# STE13, Dipeptidyl aminopeptidase A in Saccharomyces cerevisiae

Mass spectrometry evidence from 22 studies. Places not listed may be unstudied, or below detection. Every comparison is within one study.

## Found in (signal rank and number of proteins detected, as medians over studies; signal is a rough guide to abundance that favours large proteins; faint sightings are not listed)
- cultured cells; #2200 of 3900 (11 studies, middle half 2000 to 2600)

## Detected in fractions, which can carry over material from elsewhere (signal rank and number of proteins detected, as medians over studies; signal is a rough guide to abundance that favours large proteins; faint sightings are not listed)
- cultured cells, ER membranes, Rtn1 immunoisolation; #330 of 2300 (1 study)
- cultured cells, ER membranes, Elo3 immunoisolation; #360 of 2100 (1 study)
- cultured cells, carbonate-washed membranes; #520 of 2900 (1 study)
- cultured cells, 24,000 g pellet; #830 of 3400 (1 study)
- cultured cells, 12,000 g pellet; #1000 of 3600 (1 study)

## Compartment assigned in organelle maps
- Golgi apparatus (UniProt gives vacuole); yeast cells
- golgi apparatus (UniProt gives vacuole); yeast cells

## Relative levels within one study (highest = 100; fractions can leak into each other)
- fractions of cultured cells: carbonate-washed membranes 100, ER membranes, Rtn1 immunoisolation 82, crude membranes 48, whole 20
- fractions of cultured cells: 24,000 g pellet 100, 12,000 g pellet 71, 6,000 g pellet 23, 78,000 g pellet 17, down to cytosol 2

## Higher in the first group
- tunicamycin (4 h) vs untreated, in wild-type Saccharomyces cerevisiae cells grown in SCD medium: 4.4-fold (n=4)
- tunicamycin (4 h) vs untreated, in rpn4 deletion cells, in wild-type Saccharomyces cerevisiae cells grown in SCD medium: 3.1-fold (n=4)
- 8 mM DTT (2 h) vs untreated, in whole-cell homogenate of Saccharomyces cerevisiae (strain SSY122) cells grown in SCD medium: 11-fold (n=3)
- 2 ug/ml tunicamycin (3 h) vs untreated, in whole-cell homogenate of Saccharomyces cerevisiae (strain SSY122) cells grown in SCD medium: 9.3-fold (n=3)
- ethanol vs glucose as carbon source, wild type, in Saccharomyces cerevisiae cells: 1.6-fold (n=4)
- vps1 deletion vs wild type, in vacuoles isolated from Saccharomyces cerevisiae cells: 6.6-fold (n=3)

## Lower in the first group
- nitrogen limitation (C/N 30) vs carbon limitation, in Saccharomyces cerevisiae chemostat cultures at dilution rate 0.2 per hour: 1.3-fold (n=2)
- nitrogen limitation (C/N 50) vs carbon limitation, in Saccharomyces cerevisiae chemostat cultures at dilution rate 0.2 per hour: 1.6-fold (n=2)
- desiccated and rehydrated soluble fraction vs total lysate, in clarified lysate of Saccharomyces cerevisiae BY4742 cells from log-phase culture: 1.5-fold (n=3)
- 37 °C vs 23 °C in wild type, in mitochondria isolated from Saccharomyces cerevisiae YPH499 cells: 2.6-fold (n=4)

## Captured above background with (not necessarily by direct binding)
- His-Hsc82 pull-down vs untagged strain pull-down, in cobalt-affinity pull-downs from UV-irradiated Saccharomyces cerevisiae W303 cells: 2.8-fold (n=3)
- His-Hsp90-Bpa pull-down vs untagged strain pull-down, in cobalt-affinity pull-downs from UV-irradiated Saccharomyces cerevisiae W303 cells: 2.5-fold (n=3)
- ALFA-tagged Lcb1 lacking transmembrane helix 1 pull-down vs untagged control pull-down, in anti-ALFA pull-downs from Saccharomyces cerevisiae cells: 4.4-fold (n=3)

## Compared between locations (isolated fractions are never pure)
- Elo3-isolated ER membranes vs whole cell lysate, in Saccharomyces cerevisiae cells expressing Elo3 bait grown in SCD complete medium: 12-fold higher (n=3)
- Rtn1-isolated ER membranes vs whole cell lysate, in Saccharomyces cerevisiae cells expressing Rtn1 bait grown in SCD complete medium: 12-fold higher (n=3)

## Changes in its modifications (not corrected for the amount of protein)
- S13 phosphorylation (P33894): 8 days of starvation vs exponential growth, both untreated, in Saccharomyces cerevisiae cells grown in SD medium: quantified only in day 8 untreated (n=3)